## Arabidopsis thaliana DIT2-1 Dicarboxylate transporter 2.1, chloroplastic

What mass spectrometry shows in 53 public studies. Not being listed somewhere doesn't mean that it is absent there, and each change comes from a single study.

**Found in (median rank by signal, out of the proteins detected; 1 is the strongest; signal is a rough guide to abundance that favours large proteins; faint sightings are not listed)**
seed	no. 1100 of 7800 (1 study)
shoot	no. 880 of 4400 (5 studies, 240 to 940)
leaf	no. 760 of 2700 (10 studies, middle half 650 to 950)
seedling (Arabidopsis thaliana with Actinacidiphila cocklensis)	no. 710 of 2400 (1 study)
seedling (Arabidopsis thaliana with Actinacidiphila bryophytorum)	no. 710 of 2400 (1 study)
root	no. 1200 of 5700 (6 studies, 560 to 1900)
rosette	no. 800 of 2700 (4 studies, 580 to 1000)
leaf trichomes	no. 520 of 940 (1 study)
seedling	no. 1200 of 3900 (14 studies, middle half 750 to 1600)
leaf epidermis	no. 1200 of 3700 (1 study)
whole plant	no. 1500 of 4600 (5 studies, 650 to 4900)
cell suspension culture	no. 1600 of 4800 (1 study)
leaf epidermis (Arabidopsis thaliana with Fusarium graminearum)	no. 1500 of 3600 (1 study)
dry seed	no. 1900 of 2800 (1 study)

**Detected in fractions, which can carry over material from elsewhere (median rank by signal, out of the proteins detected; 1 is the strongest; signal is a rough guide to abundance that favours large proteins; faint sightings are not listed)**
seed, polysomes	no. 240 of 5300 (1 study)
chloroplasts	no. 270 of 3700 (1 study)
leaf, Golgi apparatus	no. 160 of 730 (1 study)
shoot, thylakoids	no. 320 of 2600 (1 study)
leaf, thylakoid membranes	no. 300 of 2000 (1 study)
leaf, membranes	no. 380 of 2000 (2 studies, 200 to 550)
seed, monosomes	no. 1200 of 6300 (1 study)
inflorescence, nuclei-enriched extract	no. 850 of 3200 (1 study)
root, plasma membrane	no. 1200 of 4800 (1 study)

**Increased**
Cvi-0 vs Col-0, imbibed seeds, polysomal fraction, in seeds of Arabidopsis thaliana accession Cvi-0 vs seeds of Arabidopsis thaliana accession Col-0: 2.6× (n=3)

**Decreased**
phosphate vs phosphate-starved, in Arabidopsis thaliana suspension cell cultures: 2.2× (n=4)
gun1-101 clpc1 double mutant (20 days) vs wild type (11 days), in seedlings of Arabidopsis thaliana Col-0: 1.7× (n=3)
lincomycin vs untreated, in Col-0, in 6-day-old Arabidopsis thaliana Col-0 seedlings: 2.9× (n=3)
lincomycin vs untreated, in gun1-102 mutant, in 6-day-old Arabidopsis thaliana gun1-102 mutant seedlings: 3.2× (n=3)
carbon starvation vs control with carbon, in Arabidopsis thaliana Col-0 plants: 2× (n=4)
nitrogen starvation vs control with nitrogen, in Arabidopsis thaliana Col-0 plants: 2.8× (n=4)
carbon starvation vs control with carbon, in atg7 knockout, in Arabidopsis thaliana plants: 2.2× (n=4)
nitrogen starvation vs control with nitrogen, in atg7 knockout, in Arabidopsis thaliana plants: 1.9× (n=4)
carbon starvation vs control with carbon, in atg8 nine-gene mutant, in Arabidopsis thaliana plants: 1.7× (n=4)

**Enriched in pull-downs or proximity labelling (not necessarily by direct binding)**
SWP73B-YFP pull-down vs YFP-only control, in anti-GFP pull-downs from three-week-old Arabidopsis thaliana plants: 2× (n=6)
SWI3D-YFP pull-down vs YFP-only control, in anti-GFP pull-downs from three-week-old Arabidopsis thaliana plants: 2.6× (n=3)